**Mouse heart metabolites at ZT19 after three weeks of daytime versus night-time restricted feeding**

Male C57BL/6 mice were given food only during the light phase (ZT0–12, when mice normally rest) or only during the dark phase (ZT12–24, their natural feeding time) for three weeks. Hearts from both groups were collected at ZT19, in the middle of the night. At that hour the night-fed mice are eating, while the day-fed mice are fasting. Polar metabolites were measured by HILIC LC-MS in positive mode.

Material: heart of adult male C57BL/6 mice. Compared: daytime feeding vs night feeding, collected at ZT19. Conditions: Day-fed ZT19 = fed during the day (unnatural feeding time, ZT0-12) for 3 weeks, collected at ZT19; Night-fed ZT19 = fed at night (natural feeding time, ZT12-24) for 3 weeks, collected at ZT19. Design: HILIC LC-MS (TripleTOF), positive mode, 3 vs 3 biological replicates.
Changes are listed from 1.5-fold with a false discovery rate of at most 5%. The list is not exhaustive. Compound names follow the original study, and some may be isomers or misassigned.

Of 104 compounds tested, 1 was higher and none lower in “Day-fed ZT19” than in “Night-fed ZT19”.

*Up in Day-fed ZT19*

| metabolite | fold | same direction in |
| --- | --- | --- |
| CAR 2:0 | 1.6× | 3/3 |

Acetylcarnitine (CAR 2:0) is higher in the day-fed hearts. Acetylcarnitine typically rises when fatty-acid oxidation increases during fasting. Night-fed hearts collected at the end of their own fast (ZT11) show a similar elevation.